**Polar metabolites in brown adipose tissue of sedentary adult male F344 rats**

Brown adipose tissue was taken from adult male Fischer 344 rats kept as sedentary controls alongside an 8-week progressive treadmill endurance training programme. These control animals spent brief daily periods on a non-moving treadmill so that their handling matched that of the exercising rats. Powdered tissue extracts were profiled by ion-pair reversed-phase LC–MS in negative ion mode, a method suited to anionic metabolites such as nucleotides, CoA esters and phosphorylated sugars.

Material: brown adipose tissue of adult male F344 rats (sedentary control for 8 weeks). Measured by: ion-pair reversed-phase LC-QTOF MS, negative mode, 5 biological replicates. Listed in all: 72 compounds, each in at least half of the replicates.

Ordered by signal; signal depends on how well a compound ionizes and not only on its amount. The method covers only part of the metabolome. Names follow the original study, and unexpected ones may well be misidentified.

• Glutathione disulfide
• NAD+
• AMP
• NADH
• UDP-N-acetylglucosamine
• Glycerol 3-phosphate
• FAD
• Taurine
• UMP
• ADP
• ATP
• GMP
• UDP-glucose
• IMP
• NADP+
• UDP-glucuronic acid
• Xanthine
• Hexose phosphate
• Acetyl-CoA
• Glutamic acid
• CMP
• Leucine or Isoleucine
• Pantothenic acid
• Glutamine
• Lactic acid
• Inosine
• Leucine
• Tyrosine
• N-Acetylglucosamine 1-phosphate
• Pentose phosphate
• Fructose 6-phosphate
• Alanine
• Valine
• UDP
• Tryptophan
• Creatine
• UTP
• Adenosine
• Hexose
• GDP
• Methionine
• Hypoxanthine
• Phosphocreatine
• NADPH
• Glutathione
• Isoleucine
• Glucose
• Sedoheptulose 7-phosphate
• Phenylalanine
• Citric acid or Isocitric acid
• Aspartic acid
• Threonine
• Succinic acid
• Ribose 5-phosphate
• Fructose 1,6-bisphosphate
• Histidine
• Asparagine
• Malic acid
• Pyruvic acid
• Proline
• Arginine
• Citrulline
• Gluconic acid
• 2-Phosphoglyceric acid or 3-Phosphoglyceric acid
• Fumaric acid
• Ornithine
• Erythrose 4-phosphate
• Creatinine
• 6-Phosphogluconic acid
• Phosphoserine
• Deoxyuridine
• Phosphoenolpyruvic acid

The top of the list is dominated by energy and redox cofactors (NAD+, NADH, AMP, ADP, ATP, FAD) together with UDP-N-acetylglucosamine and glycerol 3-phosphate, the backbone for triglyceride synthesis in fat tissue. Glutathione disulfide far exceeds reduced glutathione, a pattern that usually points to oxidation during sample preparation. Because ionization efficiency differs widely between compounds, comparisons of rank between unrelated metabolites should be read cautiously.